ACTG1 – Actin, cytoplasmic 2, Homo sapiens (entries 1 to 239 of 959)

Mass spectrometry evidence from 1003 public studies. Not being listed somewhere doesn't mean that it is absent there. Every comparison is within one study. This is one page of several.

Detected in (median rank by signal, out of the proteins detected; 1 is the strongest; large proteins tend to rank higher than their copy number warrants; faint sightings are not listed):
- COR-L24 cells  #1 of 8500 (1 study)
- cultured cancer cells  #1 of 8300 (1 study)
- KYSE-270 cells  #1 of 8300 (1 study)
- TT cells  #1 of 8100 (1 study)
- induced neurons  #1 of 7600 (3 studies, 1 to 1900)
- iPSC-derived retinal pigment epithelium  #1 of 7600 (1 study)
- CD34+ hematopoietic stem/progenitor cells  #1 of 7000 (1 study)
- KM12C cells  #1 of 6800 (1 study)
- KM12SM cells  #1 of 6700 (1 study)
- OECM-1 cells  #1 of 6700 (1 study)
- OCI-AML2 cells  #1 of 6100 (1 study)
- SKM-1 cells  #1 of 6000 (1 study)
- Mono-Mac-6 cells  #1 of 6000 (1 study)
- NB4 cells  #1 of 6000 (1 study)
- KG-1a cells  #1 of 6000 (1 study)
- MV4-11 cells  #1 of 6000 (3 studies, 1 to 28)
- HUVEC-CS cells  #1 of 5900 (1 study)
- MM6 cells  #1 of 5900 (1 study)
- SET-2 cells  #1 of 5900 (1 study)
- OCI-AML5 cells  #1 of 5900 (1 study)
- induced hepatocytes  #1 of 5900 (1 study)
- EOL-1 cells  #1 of 5900 (1 study)
- SIG-M5 cells  #1 of 5800 (1 study)
- HEL92.1.7 cells  #1 of 5800 (1 study)
- RS4;11 cells  #1 of 5800 (1 study)
- ML-2 cells  #1 of 5800 (1 study)
- EGI-1 cells  #1 of 5800 (1 study)
- ME-1 cells  #1 of 5800 (1 study)
- PL-21 cells  #1 of 5700 (1 study)
- SD-1 cells  #1 of 5700 (1 study)
- peripheral blood leukemia cells  #1 of 5600 (3 studies, 1 to 300)
- SK-N-BE(2) cells (Homo sapiens with Human alphaherpesvirus 3)  #1 of 5600 (1 study)
- SK-N-BE(2) cells  #1 of 5600 (1 study)
- JeKo-1 cells  #1 of 5500 (1 study)
- memory T cells  #1 of 5500 (1 study)
- bronchial epithelial cells (Homo sapiens with Severe acute respiratory syndrome-related coronavirus)  #1 of 5400 (1 study)
- naive T cells  #1 of 5400 (1 study)
- bronchial epithelial cells (Homo sapiens with Severe acute respiratory syndrome coronavirus 2)  #1 of 5400 (1 study)
- A549 cells (Homo sapiens with Influenza B virus)  #1 of 5300 (1 study)
- PNT1A cells  #1 of 5300 (1 study)
- T-REx-293 cells  #1 of 5200 (1 study)
- CD4+ CAR-T cells  #1 of 5100 (1 study)
- NCI-H2030 cells  #1 of 5000 (1 study)
- THP-1 cells (Homo sapiens with Semliki Forest virus)  #1 of 4900 (1 study)
- perirhinal cortex  #1 of 4900 (1 study)
- melanoma  #1 of 4800 (1 study)
- N/TERT keratinocytes  #1 of 4700 (1 study)
- THP-1 cells  #1 of 4400 (8 studies, middle half 1 to 20)
- naive pluripotent stem cells  #1 of 4300 (1 study)
- skin-derived mast cells  #1 of 4100 (1 study)
- T cells  #1 of 4000 (3 studies, 1 to 280)
- keratinocytes  #1 of 4000 (3 studies, 1 to 2)
- LOUCY cells  #1 of 3600 (1 study)
- CCRF-CEM cells  #1 of 3600 (1 study)
- SK-HEP-1 cells  #1 of 3600 (1 study)
- craniopharyngioma  #1 of 3600 (1 study)
- induced regulatory T cells  #1 of 3500 (1 study)
- H4 neuroglioma cells  #1 of 3500 (1 study)
- bone marrow mesenchymal progenitor cells  #1 of 3500 (1 study)
- activated CD4+ T cells  #1 of 3400 (1 study)
- granulosa cells  #1 of 3400 (3 studies)
- BeWo b30 cells  #1 of 3400 (1 study)
- PEER cells  #1 of 3400 (1 study)
- hepatic progenitor cells  #1 of 3400 (1 study)
- MOLT-16 cells  #1 of 3400 (1 study)
- KARPAS-45 cells  #1 of 3400 (1 study)
- HMEC-1 cells  #1 of 3300 (1 study)
- P12-ICHIKAWA cells  #1 of 3300 (1 study)
- HSB-2 cells  #1 of 3300 (1 study)
- SCC61 cells  #1 of 3300 (1 study)
- ALL-SIL cells  #1 of 3300 (1 study)
- hepatocyte-like cells  #1 of 3300 (1 study)
- JSQ-3 cells  #1 of 3300 (1 study)
- HPB-ALL cells  #1 of 3200 (1 study)
- SQ20B cells  #1 of 3200 (1 study)
- UPMM3 cells  #1 of 3200 (1 study)
- UPMD2 cells  #1 of 3200 (1 study)
- NCI-H838 cells  #1 of 3100 (1 study)
- THP-1 macrophages  #1 of 3100 (7 studies, 1 to 190)
- SUP-T1 cells  #1 of 3100 (1 study)
- WPMY-1 cells  #1 of 3100 (1 study)
- thymus  #1 of 3100 (1 study)
- NCI-H1975 cells  #1 of 3000 (1 study)
- H1975 cells  #1 of 3000 (1 study)
- brainstem organoids  #1 of 3000 (1 study)
- H460 cells  #1 of 3000 (1 study)
- UPMM2 cells  #1 of 3000 (1 study)
- cytotrophoblast progenitor cells  #1 of 2900 (1 study)
- H1792 cells  #1 of 2900 (1 study)
- circulating osteoprogenitor cells  #1 of 2900 (1 study)
- RPTEC/TERT1 cells  #1 of 2700 (1 study)
- H1944 cells  #1 of 2700 (1 study)
- neural stem cell spheroids  #1 of 2600 (1 study)
- alveolar type 2 epithelial cells  #1 of 2600 (1 study)
- triple-negative breast cancer cells  #1 of 2300 (1 study)
- NUGC cells  #1 of 2200 (1 study)
- Capan-2 cells  #1 of 2200 (1 study)
- EBC-1 cells  #2 of 5000 (2 studies, 1 to 2)
- PANC-1 and stellate cell co-culture  #1 of 2200 (1 study)
- umbilical cord blood  #1 of 2200 (1 study)
- SUIT-2 cells  #1 of 2100 (1 study)
- Hs 766T cells  #1 of 2100 (1 study)
- CFPAC-1 cells  #1 of 2100 (1 study)
- 1411H cells  #1 of 2100 (1 study)
- SU.86.86 cells  #2 of 7900 (1 study)
- bone marrow  #1 of 1900 (1 study)
- A-498 cells  #2 of 7400 (1 study)
- ovarian tumor  #2 of 7300 (3 studies, 1 to 4)
- VCaP cells  #2 of 7100 (1 study)
- liver sinusoidal endothelial cells  #2 of 6800 (1 study)
- kidney tubulointerstitium  #2 of 6800 (1 study)
- hepatic stellate cells  #2 of 6400 (1 study)
- SKOV3-IP1 cells  #2 of 6300 (1 study)
- distal colon  #1 of 1600 (1 study)
- gastric tumor stroma  #1 of 1500 (1 study)
- terminal ileum  #1 of 1500 (1 study)
- KG-1 cells  #2 of 6000 (1 study)
- cultured adipocytes  #2 of 6000 (1 study)
- PLB-985 cells  #2 of 5900 (1 study)
- UT-7 cells  #2 of 5900 (1 study)
- bone marrow mesenchymal stromal cells  #2 of 5800 (1 study)
- pancreatic ductal adenocarcinoma cells  #1 of 1400 (1 study)
- MOLT-4 cells  #2 of 5600 (2 studies, 1 to 3)
- OE33 cells  #2 of 5500 (1 study)
- SCaBER cells  #2 of 5400 (1 study)
- differentiated SH-SY5Y cells  #1 of 1300 (1 study)
- brain organoids (Homo sapiens with Oropouche virus)  #2 of 5200 (1 study)
- BEAS-2B cells  #2 of 5100 (2 studies, 1 to 3)
- menstrual blood-derived mesenchymal stem cells  #1 of 1300 (1 study)
- HFF-1 cells (Homo sapiens with Human betaherpesvirus 5)  #2 of 5100 (1 study)
- 22Rv1 cells  #2 of 5100 (5 studies, 1 to 1800)
- HT-1080 cells  #2 of 5000 (3 studies, 1 to 14)
- induced pluripotent stem cells  #2 of 7800 (12 studies, middle half 1 to 140)
- A549-ACE2 cells (Homo sapiens with Severe acute respiratory syndrome coronavirus 2)  #2 of 5000 (2 studies, 1 to 3)
- 3D intestinal model (Homo sapiens with Entamoeba histolytica)  #1 of 1200 (1 study)
- entorhinal cortex  #2 of 4800 (1 study)
- A549-ACE2 cells  #2 of 4700 (2 studies, 1 to 3)
- ERα-CALUX cells  #2 of 4700 (1 study)
- HK-2 cells  #2 of 4600 (2 studies)
- Hs68 cells  #1 of 1200 (1 study)
- A431 cells  #2 of 4400 (3 studies, 1 to 330)
- SCC13 cells  #2 of 4400 (1 study)
- 3D intestinal model  #1 of 1100 (1 study)
- AC16 cells  #2 of 6500 (2 studies, 1 to 4)
- pancreatic stellate cells  #1 of 1000 (1 study)
- HSMM-C3 cells  #2 of 4100 (1 study)
- SNU-475 cells  #1 of 1000 (1 study)
- 451Lu cells  #2 of 4000 (1 study)
- WaGa cells (Homo sapiens with Merkel cell polyomavirus)  #2 of 4000 (1 study)
- MKL-1 cells (Homo sapiens with Merkel cell polyomavirus)  #2 of 3900 (1 study)
- HCC38 cells  #1 of 960 (1 study)
- neuroblastoma cells  #2 of 3800 (1 study)
- bone marrow stromal stem cells  #2 of 3700 (1 study)
- A431/CCKBR cells  #2 of 3500 (1 study)
- SUM159PT cells  #2 of 5400 (4 studies, 1 to 610)
- Expi293F cells  #2 of 3400 (1 study)
- myoblasts  #2 of 3400 (1 study)
- myoblasts (Homo sapiens with Zika virus)  #2 of 3300 (1 study)
- OVCAR-3 cells  #3 of 7300 (3 studies, 2 to 220)
- low-density neutrophils  #2 of 3200 (1 study)
- OCI-AML3 cells  #2 of 5100 (2 studies, 1 to 4)
- articular chondrocytes  #3 of 7200 (1 study)
- 2102Ep cells  #2 of 3200 (1 study)
- OV81.2 cells  #3 of 7200 (1 study)
- 293T cells  #2 of 3200 (1 study)
- adipose-derived stem cells  #2 of 3100 (1 study)
- brown adipocytes  #2 of 3100 (1 study)
- RPE1 cells  #2 of 3000 (5 studies, 1 to 1400)
- colon goblet cells  #3 of 6800 (1 study)
- foreskin fibroblasts  #2 of 3000 (3 studies, 2 to 630)
- 92-1 cells  #2 of 2900 (1 study)
- skin tumor  #3 of 6500 (1 study)
- dorsolateral prefrontal cortex  #2 of 2800 (1 study)
- HCT116 cells  #2 of 4400 (24 studies, middle half 1 to 8)
- enteroids  #3 of 6300 (1 study)
- kidney cortex  #3 of 6200 (1 study)
- Huh-7 Lunet cells  #2 of 2700 (1 study)
- SU-DIPGXIII cells  #2 of 2600 (1 study)
- NCH82 cells  #2 of 2600 (1 study)
- cardiac fibroblasts  #2 of 2400 (1 study)
- low-grade serous ovarian carcinoma cell lines  #3 of 5500 (1 study)
- umbilical vein endothelial cells  #2 of 3600 (4 studies, 1 to 16)
- aortic smooth muscle cells  #3 of 5300 (1 study)
- brain microvascular endothelial cells  #3 of 5100 (4 studies, 1 to 7)
- ascending colon  #2 of 2300 (1 study)
- lentoid bodies  #4 of 8700 (1 study)
- A549-ACE2 cells (Homo sapiens with Severe acute respiratory syndrome-related coronavirus)  #3 of 4800 (1 study)
- transplanted colon organoids  #3 of 4700 (1 study)
- A375 cells  #3 of 4700 (11 studies, middle half 2 to 34)
- BT40 cells  #3 of 4600 (1 study)
- LP-1 cells  #4 of 8100 (1 study)
- OPM-2 cells  #4 of 8100 (1 study)
- lymph node  #2 of 2000 (1 study)
- U251 cells  #3 of 4500 (2 studies, 2 to 4)
- glioblastoma stem cells  #2 of 2900 (2 studies, 2 to 3)
- KGN cells  #3 of 4100 (3 studies, 1 to 360)
- pluripotent stem cell-derived neurons  #3 of 4100 (1 study)
- Huh7 cells  #4 of 7200 (7 studies, 1 to 550)
- HFF cells infected with parasites (Toxoplasma gondii with Homo sapiens)  #3 of 4000 (1 study)
- podocytes  #2 of 2700 (2 studies, 2 to 3)
- HFE cells  #2 of 1700 (1 study)
- Kasumi-1 cells  #4 of 5000 (2 studies, 2 to 5)
- MelJuSo cells  #4 of 5000 (2 studies, 1 to 6)
- MDA-MB-231 cells  #3 of 3600 (20 studies, middle half 1 to 24)
- jejunal mucosa  #4 of 6400 (1 study)
- A549 cells (Homo sapiens with Simian adenovirus Y25 with Severe acute respiratory syndrome coronavirus 2)  #4 of 6400 (1 study)
- intestinal organoid monolayers (Homo sapiens with microbial community)  #4 of 6300 (1 study)
- RCC4 cells  #4 of 6300 (1 study)
- proximal colon  #2 of 1600 (1 study)
- hepatocyte spheroids  #3 of 3400 (2 studies, 1 to 5)
- mesenchymal stem cells  #3 of 3300 (3 studies, 2 to 520)
- SiHa cells  #2 of 1400 (1 study)
- iPSC-derived dopaminergic neurons  #5 of 8800 (1 study)
- Mast97 cells  #5 of 8700 (1 study)
- SK-MEL-28 cells  #3 of 3100 (1 study)
- saliva (microbial community with Homo sapiens)  #2 of 1400 (1 study)
- intestinal epithelial cell monolayers  #4 of 5500 (1 study)
- cerebral organoids  #4 of 5400 (5 studies, 2 to 920)
- endothelial colony forming cells  #5 of 8300 (1 study)
- frontal lobe  #3 of 3000 (1 study)
- neutrophils  #3 of 2900 (3 studies, 1 to 1800)
- tonsil  #4 of 5000 (1 study)
- Caki-1 cells  #2 of 1200 (1 study)
- bladder cancer cell lines  #4 of 4900 (1 study)
- olfactory bulb  #3 of 2700 (1 study)
- skin organoid epidermis  #5 of 7100 (1 study)
- pancreatic neuroendocrine neoplasm  #5 of 7000 (1 study)
- HEK293T cells  #4 of 5600 (32 studies, middle half 2 to 16)
- Huh7 xenograft tumor (Homo sapiens with Mus musculus)  #4 of 4400 (1 study)
- meninges  #3 of 2400 (1 study)
- MRC-5 cells  #3 of 2400 (2 studies)
- RH36 cells  #4 of 4300 (1 study)
- intestinal organoid monolayers  #5 of 6300 (1 study)
- synovial fibroblasts  #5 of 6000 (1 study)
- meningioma  #3 of 2100 (1 study)
- brain endothelial cells  #6 of 8500 (1 study)
- MM.1S cells  #5 of 5900 (7 studies, 1 to 2700)
- colon mucosa  #4 of 3700 (4 studies, 2 to 7)
- cardiac endothelial cells  #6 of 8400 (1 study)